## scarb1, Scavenger receptor class B member 1 in Danio rerio [A0A0R4IDW0]

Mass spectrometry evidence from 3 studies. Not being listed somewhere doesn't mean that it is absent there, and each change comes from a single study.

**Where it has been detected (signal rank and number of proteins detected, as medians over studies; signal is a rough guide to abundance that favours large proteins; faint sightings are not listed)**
embryo: rank 1300 of 5700 (2 studies, 530 to 2100)

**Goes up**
day 14 (stationary phase) vs day 8 (exponential phase) — zebrafish PAC2 embryonic cell line cultured cells — quantified only in day 14 (n=4)
day 28 (late stationary phase) vs day 4 (early exponential phase) — zebrafish PAC2 embryonic cell line cultured cells — 5.3-fold (n=3)
day 18 (early stationary phase) vs day 7 (mid-exponential phase) — zebrafish PAC2 embryonic cell line cultured cells — 4.4-fold (n=3)